# Effect of the OSBP inhibitor schweinfurthin G on the OSBP-TurboID proximity proteome in canine MDCK cells

Schweinfurthin G (SWG) is a natural compound of the ORPphilin class that blocks the lipid transfer activity of oxysterol binding protein (OSBP). OSBP normally exchanges ER cholesterol for PI(4)P at contacts between the ER and the trans-Golgi network. MDCK epithelial cells expressing OSBP fused to the biotin ligase TurboID were exposed to SWG or vehicle for an hour, with biotin added for the last 10 minutes. Biotinylated neighbours were then pulled down with streptavidin.

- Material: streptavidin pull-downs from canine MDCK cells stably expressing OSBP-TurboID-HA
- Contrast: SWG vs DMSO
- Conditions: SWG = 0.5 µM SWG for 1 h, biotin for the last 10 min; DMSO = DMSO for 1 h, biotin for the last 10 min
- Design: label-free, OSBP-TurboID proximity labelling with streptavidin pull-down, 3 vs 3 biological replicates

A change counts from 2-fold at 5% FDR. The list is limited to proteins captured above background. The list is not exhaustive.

Of 2515 proteins tested, 70 were higher and 334 lower in “SWG” than in “DMSO”.

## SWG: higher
- Receptor protein-tyrosine kinase (EPHA2)  20×, 3/3 agree
- Endothelin-converting enzyme 1 (Q3HTT4)  10×, 3/3 agree
- CXADR Ig-like cell adhesion molecule (CXADR)  8.4×, 3/3 agree
- A0A5F4CIL4  7.3×, 3/3 agree
- A0A5F4C601  7.1×, 3/3 agree
- Transmembrane 9 superfamily member (TM9SF4)  5.2×, 3/3 agree
- A0A5F4D6Z2  4.8×, 3/3 agree
- A0A5F4DG05  4.8×, 3/3 agree
- A0A5F4BZY8  4.2×, 3/3 agree
- Phosphate transporter (SLC20A1)  4.1×, 3/3 agree
- Transmembrane 9 superfamily member (TM9SF1)  4×, 3/3 agree
- Progesterone receptor membrane component 1 (PGRMC1)  4×, 3/3 agree
- A0A5F4C1Q4  3.8×, 3/3 agree
- A0A5F4CEL9  3.7×, 3/3 agree
- A0A5F4BUG0  3.7×, 3/3 agree
- Bile salt export pump (Abcb11e)  3.7×, 3/3 agree
- Catenin delta 1 (CTNND1)  3.5×, 3/3 agree
- A0A5F4CP42  3.5×, 3/3 agree
- A0A5F4BQF7  3.2×, 3/3 agree
- Cation-transporting ATPase (ATP13A1)  3×, 3/3 agree
- DEP domain containing 7 (DEPDC7)  3×, 3/3 agree
- E2RSI2  3×, 3/3 agree
- A0A5F4CF70  2.8×, 3/3 agree
- A0A5F4BSW9  2.8×, 3/3 agree
- A0A5F4BXW9  2.8×, 3/3 agree
- A0A5F4BYM5  2.8×, 3/3 agree
- Antigen peptide transporter 2 (TAP2)  2.8×, 3/3 agree
- A0A5F4BSI5  2.8×, 3/3 agree
- A0A5F4D390  2.7×, 3/3 agree
- Transmembrane and ubiquitin like domain containing 1 (TMUB1)  2.7×, 3/3 agree
- Ion_trans domain-containing protein (TRPV4)  2.7×, 3/3 agree
- Solute carrier family 12 member 9 (SLC12A9)  2.7×, 3/3 agree
- A0A5F4C3N4  2.7×, 3/3 agree
- A0A5F4CXQ7  2.6×, 3/3 agree
- A0A5F4CB52  2.6×, 3/3 agree
- A0A5F4BTH5  2.5×, 3/3 agree
- Palmitoyltransferase ZDHHC5 (ZDHHC5)  2.5×, 3/3 agree
- Desmoglein-3 (DSG2)  2.5×, 3/3 agree
- A0A5F4BU12  2.5×, 3/3 agree
- A0A5F4BNV2  2.5×, 3/3 agree
- K-Cl cotransporter (SLC12A4)  2.5×, 3/3 agree
- A0A5F4BVK3  2.5×, 3/3 agree
- AUP1 lipid droplet regulating VLDL assembly factor (AUP1)  2.5×, 3/3 agree
- Family with sequence similarity 83 member B (FAM83B)  2.4×, 3/3 agree
- Dolichyl-diphosphooligosaccharide--protein glycosyltransferase subunit 1 (RPN1)  2.4×, 3/3 agree
- Prr2 protein (prr2)  2.4×, 3/3 agree
- Phospholipid-transporting ATPase (ATP9A)  2.4×, 3/3 agree
- G protein-coupled receptor class C group 5 member A (GPRC5A)  2.4×, 3/3 agree
- E2RCN4  2.4×, 3/3 agree
- TATA element modulatory factor 1 (TMF1)  2.3×, 3/3 agree
- Stomatin (STOM)  2.3×, 3/3 agree
- A0A5F4CDC8  2.3×, 3/3 agree
- Transferrin receptor protein 1 (TFRC)  2.3×, 3/3 agree
- A0A5F4BXY2  2.2×, 3/3 agree
- A0A5F4CWM1  2.2×, 3/3 agree
- 4F2 cell-surface antigen heavy chain (4F2hc)  2.2×, 3/3 agree
- Dolichyl-diphosphooligosaccharide--protein glycosyltransferase subunit MAGT1 (MAGT1)  2.2×, 3/3 agree
- Caveolin-2 (CAV2)  2.2×, 3/3 agree
- A0A5F4DB01  2.1×, 3/3 agree
- A0A5F4C8N7  2.1×, 3/3 agree
- A0A5F4C9D6  2.1×, 3/3 agree
- A0A5F4BP67  2.1×, 3/3 agree
- Cation-independent mannose-6-phosphate receptor (IGF2R)  2.1×, 3/3 agree
- A0A5F4BX60  2.1×, 3/3 agree
- Dolichyl-diphosphooligosaccharide--protein glycosyltransferase subunit STT3A (STT3A)  2×, 3/3 agree
- Dolichyl-diphosphooligosaccharide--protein glycosyltransferase subunit STT3B (STT3B)  2×, 3/3 agree
- A0A5F4CV09  2×, 3/3 agree
- A0A5F4BV51  2×, 3/3 agree
- Ceramide synthase 2 (CERS2)  2×, 3/3 agree
- Cytoskeleton associated protein 4 (CKAP4)  2×, 3/3 agree

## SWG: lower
- A0A5F4C2G2  130×, 3/3 agree
- Centrosomal protein 170 (CEP170)  130×, 3/3 agree
- Coiled-coil domain containing 102A (CCDC102A)  47×, 3/3 agree
- Proline rich coiled-coil 2A (PRRC2A)  45×, 3/3 agree
- RAN binding protein 2 (RANBP2)  42×, 3/3 agree
- Kinetochore scaffold 1 (KNL1)  41×, 3/3 agree
- Shroom family member 2 (SHROOM2)  41×, 3/3 agree
- Sciellin (SCEL)  39×, 3/3 agree
- A0A5F4CUJ9  38×, 3/3 agree
- A0A5F4D387  37×, 3/3 agree
- WW domain containing transcription regulator 1 (WWTR1)  34×, 3/3 agree
- Crystallin beta-gamma domain containing 3 (CRYBG3)  33×, 3/3 agree
- A0A5F4BZZ5  28×, 3/3 agree
- A0A5F4CB21  28×, 3/3 agree
- Protein phosphatase 1 regulatory subunit (PPP1R12A)  26×, 3/3 agree
- A0A5F4CS73  25×, 3/3 agree
- Enhancer of mRNA-decapping protein 3 (EDC3)  23×, 3/3 agree
- A0A5F4CBQ1  23×, 3/3 agree
- A0A5F4C6Q9  21×, 3/3 agree
- CAP-ZIP_m domain-containing protein (WASHC2C)  21×, 3/3 agree
- F1PTG8  21×, 3/3 agree
- Rho GTPase-activating protein 35 (ARHGAP35)  21×, 3/3 agree
- A0A5F4BTV5  21×, 3/3 agree
- A0A5F4CKZ5  20×, 3/3 agree
- A0A5F4BSR1  19×, 3/3 agree
- A0A5F4BY69  18×, 3/3 agree
- Zinc finger protein 281 (ZNF281)  18×, 3/3 agree
- A0A5F4C3R7  18×, 3/3 agree
- A0A5F4BQH4  18×, 3/3 agree
- A0A5F4BU90  17×, 3/3 agree
- A0A5F4BS55  17×, 3/3 agree
- UPF1 RNA helicase and ATPase (UPF1)  17×, 3/3 agree
- SLAIN motif family member 2 (SLAIN2)  17×, 3/3 agree
- Protein transport protein sec16 (SEC16A)  16×, 3/3 agree
- LIM domain containing preferred translocation partner in lipoma (LPP)  16×, 3/3 agree
- A0A5F4C8G3  16×, 3/3 agree
- A0A5F4BQY6  15×, 3/3 agree
- Testis expressed 2 (TEX2)  15×, 3/3 agree
- A0A5F4DEZ3  15×, 3/3 agree
- Ankyrin repeat domain 28 (ANKRD28)  14×, 3/3 agree
- Yes associated protein 1 (YAP1)  14×, 3/3 agree
- VPS37A subunit of ESCRT-I (VPS37A)  14×, 3/3 agree
- Mitotic spindle positioning (MISP)  13×, 3/3 agree
- Shootin-1 (SHTN1)  13×, 3/3 agree
- CAP-Gly domain containing linker protein 1 (CLIP1)  13×, 3/3 agree
- GRB10 interacting GYF protein 2 (GIGYF2)  13×, 3/3 agree
- A0A5F4C5J4  12×, 3/3 agree
- A0A5F4C837  12×, 3/3 agree
- FYVE and coiled-coil domain containing 1 (FYCO1)  12×, 3/3 agree
- A0A5F4C9Y5  12×, 3/3 agree
- A0A5F4CNT0  12×, 3/3 agree
- A0A5F4BPC7  11×, 3/3 agree
- Transcription factor jun-B (JUNB)  11×, 3/3 agree
- A0A5F4CUY2  11×, 3/3 agree
- RNA helicase (DDX42)  11×, 3/3 agree
- Perilipin (PLIN3)  11×, 3/3 agree
- A0A5F4CBL6  10×, 3/3 agree
- A0A5F4C0D2  10×, 3/3 agree
- A0A5F4BRV1  10×, 3/3 agree
- A0A5F4BPC3  10×, 3/3 agree
- A0A5F4BTV2  10×, 3/3 agree
- A0A5F4C4F2  10×, 3/3 agree
- A0A5F4BV92  9.8×, 3/3 agree
- Zinc finger FYVE domain-containing protein (ZFYVE16)  9.8×, 3/3 agree
- A0A5F4CVJ1  9.7×, 3/3 agree
- A0A5F4BUD1  9.4×, 3/3 agree
- A0A5F4C2J4  9.3×, 3/3 agree
- A0A5F4CAF4  9.3×, 3/3 agree
- KN motif and ankyrin repeat domains 2 (KANK2)  9.3×, 3/3 agree
- A0A5F4BQM6  9.1×, 3/3 agree
- A0A5F4BRN4  9×, 3/3 agree
- Microtubule-associated protein (MAP2)  8.7×, 3/3 agree
- TBC1 domain family member 15 (TBC1D15)  8.6×, 3/3 agree
- Villin like (VILL)  8.6×, 3/3 agree
- A0A5F4BQ29  8.4×, 3/3 agree
- A0A5F4DBQ8  8.2×, 3/3 agree
- A0A5F4BRQ8  8.2×, 3/3 agree
- A0A5F4CIY8  8.2×, 3/3 agree
- Protein SMG9 (SMG9)  8.2×, 3/3 agree
- A0A5F4C2G9  8.1×, 3/3 agree
- A0A5F4BS37  8.1×, 3/3 agree
- A0A5F4CY34  8×, 3/3 agree
- Ubiquitin associated protein 2 like (UBAP2L)  8×, 3/3 agree
- Heat shock protein family A (Hsp70) member 2 (HSPA2)  7.9×, 3/3 agree
- A0A5F4BQD2  7.9×, 3/3 agree
- A0A5F4BP59  7.9×, 3/3 agree
- BUB1 mitotic checkpoint serine/threonine kinase (BUB1)  7.8×, 3/3 agree
- A0A5F4BW99  7.6×, 3/3 agree
- A0A5F4CUD9  7.6×, 3/3 agree
- A0A5F4C631  7.5×, 3/3 agree
- A0A5F4CS60  7.4×, 3/3 agree
- A0A5F4BZ06  7.1×, 3/3 agree
- A0A5F4BSG0  7.1×, 3/3 agree
- Phosphatidylinositol-3-phosphate phosphatase (MTMR6)  7×, 3/3 agree
- Nucleoporin 214 (NUP214)  7×, 3/3 agree
- A0A5F4CH02  7×, 3/3 agree
- A0A5F4BQ73  6.9×, 3/3 agree
- LRR binding FLII interacting protein 1 (LRRFIP1)  6.8×, 3/3 agree
- Chromosome 7 C1orf116 homolog (C7H1orf116)  6.7×, 3/3 agree
- Synergin gamma (SYNRG)  6.6×, 3/3 agree
- Tight junction protein 2 (TJP2)  6.6×, 3/3 agree
- A0A5F4D018  6.6×, 3/3 agree
- Protein kinase C (PKN2)  6.6×, 3/3 agree
- A0A5F4BVM4  6.6×, 3/3 agree
- A0A5F4CXZ0  6.5×, 3/3 agree
- A0A5F4C836  6.3×, 3/3 agree
- A0A5F4CA24  6.2×, 3/3 agree
- A0A5F4BPV4  6.2×, 3/3 agree
- BCAS3 microtubule associated cell migration factor (BCAS3)  6.2×, 3/3 agree
- Signal recognition particle subunit SRP54 (SRP54)  6.1×, 3/3 agree
- Protein kinase C (PKN1)  6.1×, 3/3 agree
- A0A5F4BWM6  6.1×, 3/3 agree
- A0A5F4BW17  6×, 3/3 agree
- A0A5F4CII8  5.9×, 3/3 agree
- Trimethylguanosine synthase (TGS1)  5.9×, 3/3 agree
- NHS actin remodeling regulator (NHS)  5.9×, 3/3 agree
- A0A5F4BPE1  5.7×, 3/3 agree
- Meiotic recombination 11-like protein (Q5SBJ0)  5.7×, 3/3 agree
- A0A5F4BS62  5.6×, 3/3 agree
- Laminin alpha 3 (Q867A1)  5.6×, 3/3 agree
- A0A5F4C2B0  5.5×, 3/3 agree
- A0A5F4C8N3  5.4×, 3/3 agree
- A0A5F4CJ22  5.4×, 3/3 agree
- A0A5F4BUX5  5.4×, 3/3 agree
- A0A5F4CGY9  5.4×, 3/3 agree
- Cold shock domain containing E1 (CSDE1)  5.2×, 3/3 agree
- WD repeat domain, phosphoinositide interacting 2 (WIPI2)  5.2×, 3/3 agree
- FAM83H protein (FAM83H)  5.2×, 3/3 agree
- A0A5F4BZX0  5.2×, 3/3 agree
- A0A5F4CFD9  4.9×, 3/3 agree
- A0A5F4BR97  4.9×, 3/3 agree
- High density lipoprotein binding protein (HDLBP)  4.9×, 3/3 agree
- Zinc finger FYVE-type containing 1 (ZFYVE1)  4.8×, 3/3 agree
- A0A5F4CJH5  4.8×, 3/3 agree
- SCY1 like pseudokinase 2 (SCYL2)  4.7×, 3/3 agree
- Cardiac inhibitor-2 (A8VHU1)  4.6×, 3/3 agree
- A0A5F4C9N4  4.6×, 3/3 agree
- Protein phosphatase 1 regulatory subunit 18 (PPP1R18)  4.5×, 3/3 agree
- Tyrosine-protein phosphatase non-receptor type 13 (PTPN13)  4.5×, 3/3 agree
- A0A5F4C5H2  4.5×, 3/3 agree
- A0A5F4D8A5  4.5×, 3/3 agree
- Drebrin like (DBNL)  4.4×, 3/3 agree
- Alpha-spectrin (Q6V0G8)  4.4×, 3/3 agree
- A0A5F4BP33  4.4×, 3/3 agree
- Septin-2 (SEPTIN2)  4.4×, 3/3 agree
- A0A5F4BXB7  4.4×, 3/3 agree
- Small nuclear ribonucleoprotein U5 subunit 200 (SNRNP200)  4.4×, 3/3 agree
- Semaphorin 3C (SEMA3C)  4.4×, 3/3 agree
- A0A5F4C4T1  4.3×, 3/3 agree
- A0A5F4CKD8  4.3×, 3/3 agree
- Ubiquitin associated protein 2 (UBAP2)  4.3×, 3/3 agree
- A0A5F4C0R5  4.3×, 3/3 agree
- Coiled-coil and C2 domain containing 1A (CC2D1A)  4.3×, 3/3 agree
- A0A5F4C3W6  4.2×, 3/3 agree
- PAT1 homolog 1, processing body mRNA decay factor (PATL1)  4.2×, 3/3 agree
- F1P6V8  4.2×, 3/3 agree
- Ceramide transfer protein (CERT1)  4.2×, 3/3 agree
- A0A5F4CGT3  4.1×, 3/3 agree
- SEC24 homolog B, COPII coat complex component (SEC24B)  4.1×, 3/3 agree
- A0A5F4BUC9  4.1×, 3/3 agree
- F1PWI6  4.1×, 3/3 agree
- A0A5F4C7C0  4.1×, 3/3 agree
- A0A5F4BP80  4×, 3/3 agree
- HCLS1 binding protein 3 (HS1BP3)  3.9×, 3/3 agree
- A0A5F4DHU8  3.9×, 3/3 agree
- A0A5F4BNP3  3.9×, 3/3 agree
- Dihydropyrimidinase like 3 (DPYSL3)  3.9×, 3/3 agree
- Uncharacterized protein (LOC102153864)  3.9×, 3/3 agree
- 5'-3' exoribonuclease 1 (XRN1)  3.9×, 3/3 agree
- A0A5F4BSP2  3.8×, 3/3 agree
- Utrophin (Q5JCF5)  3.8×, 3/3 agree
- Periplakin (Q8SPS5)  3.8×, 3/3 agree
- A0A5F4CFS1  3.8×, 3/3 agree
- A0A5F4DAL0  3.7×, 3/3 agree
- A0A5F4CMN7  3.7×, 3/3 agree
- A0A5F4BNU2  3.6×, 3/3 agree
- A0A5F4CJS5  3.6×, 3/3 agree
- Acetyl-CoA carboxylase kinase (PRKAA1)  3.6×, 3/3 agree
- Spermatogenesis associated 2 (SPATA2)  3.6×, 3/3 agree
- A0A5F4C0R9  3.5×, 3/3 agree
- A0A5F4BUI4  3.5×, 3/3 agree
- E2QX58  3.5×, 3/3 agree
- A0A5F4CA68  3.5×, 3/3 agree
- E2R2S9  3.4×, 3/3 agree
- A0A5F4CLC9  3.4×, 3/3 agree
- A0A5F4BZC7  3.4×, 3/3 agree
- A0A5F4BNQ5  3.3×, 3/3 agree
- A0A5F4D2C3  3.3×, 3/3 agree
- A0A5F4CMM7  3.3×, 3/3 agree
- Coronin (CORO1C)  3.3×, 3/3 agree
- A0A5F4BQN9  3.2×, 3/3 agree
- XPA binding protein 2 (XAB2)  3.2×, 3/3 agree
- A0A5F4C7Q2  3.2×, 3/3 agree
- Immunoglobulin binding protein 1 (IGBP1)  3.2×, 3/3 agree
- A0A5F4BUN6  3.1×, 3/3 agree
- MAGE family member D2 (MAGED2)  3.1×, 3/3 agree
- Chromosome 4 C1orf198 homolog (C4H1orf198)  3.1×, 3/3 agree
- Ribosome-binding protein 1 (RRBP1)  3.1×, 3/3 agree
- Staufen double-stranded RNA binding protein 2 (STAU2)  3×, 3/3 agree
- A0A5F4DDM5  3×, 3/3 agree
- G1 to S phase transition 1 (GSPT1)  3×, 3/3 agree
- Nuclear factor related to kappaB binding protein (NFRKB)  3×, 3/3 agree
- A0A5F4BQ88  3×, 3/3 agree
- A0A5F4DCU7  2.9×, 3/3 agree
- SCY1 like pseudokinase 1 (SCYL1)  2.9×, 3/3 agree
- A0A5F4CSM6  2.9×, 3/3 agree
- A0A5F4C4J5  2.9×, 3/3 agree
- EPS8 like 2 (EPS8L2)  2.9×, 3/3 agree
- E2RRM2  2.8×, 3/3 agree
- A0A5F4C6W3  2.7×, 3/3 agree
- A0A5F4CMR0  2.7×, 3/3 agree
- A0A5F4C6M9  2.6×, 3/3 agree
- A0A5F4BRG6  2.6×, 3/3 agree
- Plectin (PLEC)  2.6×, 3/3 agree
- Zyxin (ZYX)  2.6×, 3/3 agree
- A0A5F4BWQ6  2.5×, 3/3 agree
- Laminin subunit gamma 2 (LAMC2)  2.3×, 3/3 agree
- Rho GTPase activating protein 1 (ARHGAP1)  2.3×, 3/3 agree
- A0A5F4BUG8  2.3×, 3/3 agree
- EH domain binding protein 1 like 1 (EHBP1L1)  2.3×, 3/3 agree
- A0A5F4C7J1  2.2×, 3/3 agree
- A0A5F4DIU3  2.2×, 3/3 agree
- RuvB-like helicase (RUVBL1)  2.2×, 3/3 agree
- A0A5F4CNX1  2.2×, 3/3 agree
- A0A5F4BWY0  2.2×, 3/3 agree
- STAM binding protein like 1 (STAMBPL1)  2.1×, 3/3 agree
- A0A5F4CK85  2.1×, 3/3 agree
- A0A5F4BXA9  2.1×, 3/3 agree
- Fatty acid synthase (FASN)  2.1×, 3/3 agree
- ArfGAP with FG repeats 1 (AGFG1)  2.1×, 3/3 agree
- A0A5F4BSY9  2.1×, 3/3 agree
- A0A5F4BRV2  2×, 3/3 agree
- Ankyrin repeat and LEM domain containing 2 (ANKLE2)  2×, 3/3 agree

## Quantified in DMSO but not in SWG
- A0A5F4CN94  3/3 replicates
- A0A5F4BNW3  3/3 replicates
- HAUS augmin like complex subunit 6 (HAUS6)  3/3 replicates
- Transforming acidic coiled-coil containing protein 3 (TACC3)  3/3 replicates
- PEAK1 related, kinase-activating pseudokinase 1 (PRAG1)  3/3 replicates
- Protein phosphatase 1 regulatory subunit 15B (PPP1R15B)  3/3 replicates
- A0A5F4BZI0  3/3 replicates
- A0A5F4CAP1  3/3 replicates
- Synaptopodin (SYNPO)  3/3 replicates
- A0A5F4CRS1  3/3 replicates
- A0A5F4BS35  3/3 replicates
- A0A5F4BNX6  3/3 replicates
- G2 and S-phase expressed 1 (GTSE1)  3/3 replicates
- A0A5F4BY54  3/3 replicates
- A0A5F4D0F0  3/3 replicates
- E2RJF8  3/3 replicates
- A0A5F4BUW7  3/3 replicates
- A0A5F4BV73  3/3 replicates
- Insulin receptor substrate 2 (IRS2)  3/3 replicates
- Slingshot protein phosphatase 2 (SSH2)  3/3 replicates
- Sperm associated antigen 5 (SPAG5)  3/3 replicates
- A0A5F4CDD0  3/3 replicates
- A0A5F4C5Z0  3/3 replicates
- Protein phosphatase 1 regulatory subunit 13 like (PPP1R13L)  3/3 replicates
- Spindle assembly abnormal protein 6 homolog (SASS6)  3/3 replicates
- Centrosomal protein 85 (CEP85)  3/3 replicates
- A0A5F4BTQ9  3/3 replicates
- A0A5F4C213  3/3 replicates
- A0A5F4CM53  3/3 replicates
- A0A5F4BRL1  3/3 replicates
- Shroom family member 4 (SHROOM4)  3/3 replicates
- A0A5F4BQ67  3/3 replicates
- A0A5F4BNJ6  3/3 replicates
- RNA binding motif protein 44 (RBM44)  3/3 replicates
- Spindle and kinetochore-associated protein 3 (SKA3)  3/3 replicates
- ERCC excision repair 6 like, spindle assembly checkpoint helicase (ERCC6L)  3/3 replicates
- A0A5F4BVB6  3/3 replicates
- 60 kDa poly(U)-binding-splicing factor (PUF60)  3/3 replicates
- A0A5F4CZE2  3/3 replicates
- Protein phosphatase 6 regulatory subunit 1 (PPP6R1)  3/3 replicates
- Ubiquitinyl hydrolase 1 (VCPIP1)  3/3 replicates
- Phosphoinositide 5-phosphatase (SYNJ1)  3/3 replicates
- Uncharacterized protein (UTP14A)  3/3 replicates
- A0A5F4BQX8  3/3 replicates
- A0A5F4D8Y1  3/3 replicates
- A0A5F4BYZ6  3/3 replicates
- Drebrin 1 (DBN1)  3/3 replicates
- NEDD1 gamma-tubulin ring complex targeting factor (NEDD1)  3/3 replicates
- A0A5F4C9B2  3/3 replicates
- Proline rich coiled-coil 2B (PRRC2B)  3/3 replicates
- A0A5F4BWL5  3/3 replicates
- Ring finger protein 219 (OBI1)  3/3 replicates
- WW and C2 domain containing 1 (WWC1)  3/3 replicates
- A0A5F4BUV6  3/3 replicates
- Receptor interacting serine/threonine kinase 1 (RIPK1)  3/3 replicates
- A0A5F4D6P8  3/3 replicates
- A0A5F4CE57  3/3 replicates
- A0A5F4C277  3/3 replicates
- A0A5F4C211  3/3 replicates
- A0A5F4C8R4  3/3 replicates
- A0A5F4BQW1  3/3 replicates
- A0A5F4C9F7  3/3 replicates
- HBS1 like translational GTPase (HBS1L)  3/3 replicates
- A0A5F4BNJ0  3/3 replicates
- Nuclear pore complex protein (NUP107)  3/3 replicates
- A0A5F4CBG8  3/3 replicates
- Forkhead box O3 (FOXO3)  3/3 replicates
- Centrosomal protein 152 (CEP152)  3/3 replicates
- A0A5F4CML6  3/3 replicates
- Suppressor of IKBKE 1 (SIKE1)  3/3 replicates
- A0A5F4C917  3/3 replicates
- A0A5F4CDJ5  3/3 replicates
- A0A5F4D394  3/3 replicates
- A0A5F4BZP8  3/3 replicates
- A0A5F4BUM8  3/3 replicates
- A0A5F4BTS4  3/3 replicates
- A0A5F4CRT9  3/3 replicates
- A0A5F4CI72  3/3 replicates
- Junctional cadherin 5 associated (JCAD)  3/3 replicates
- Survival motor neuron protein (SMN1)  3/3 replicates
- A0A5F4CNC2  3/3 replicates
- E2RE87  3/3 replicates
- A0A5F4C7Q9  3/3 replicates
- Pleckstrin homology, MyTH4 and FERM domain containing H2 (PLEKHH2)  3/3 replicates
- A0A5F4BSI9  3/3 replicates
- Cell division cycle 37 like 1 (CDC37L1)  3/3 replicates
- A0A5F4DE12  3/3 replicates
- Phosphatidylinositol-3-phosphate phosphatase (MTMR3)  3/3 replicates
- A0A5F4BRT7  3/3 replicates
- BRCA1 interacting protein C-terminal helicase 1 (BRIP1)  3/3 replicates
- LIM domain-containing protein 1 (LIMD1)  3/3 replicates
- A0A5F4C9E1  3/3 replicates
- Importin 7 (IPO7)  3/3 replicates
- A0A5F4BTF3  3/3 replicates
- E2QW40  3/3 replicates
- MID1 interacting protein 1 (MID1IP1)  3/3 replicates
- Uncharacterized protein (GOLGA2)  3/3 replicates
- Mitochondrial antiviral signaling protein (MAVS)  3/3 replicates
- WW and C2 domain containing 2 (WWC2)  3/3 replicates
- Eukaryotic elongation factor 2 kinase (EEF2K)  3/3 replicates
- A0A5F4C4U6  3/3 replicates

With SWG, ER and Golgi-associated membrane proteins gain labelling, among them RPN1, ATP13A1, TM9SF1, TM9SF4, PGRMC1 and ceramide synthase 2. Surface cargoes such as EPHA2, CXADR and the transferrin receptor also gain. Cytoskeletal, centrosomal, mitotic and nuclear-pore proteins lose labelling (CEP170, RANBP2, NUP107, HAUS6, TACC3), consistent with the inhibited OSBP becoming trapped at membrane contact sites and leaving the cytosol. These are changes in proximity to OSBP, not in the cell's protein levels.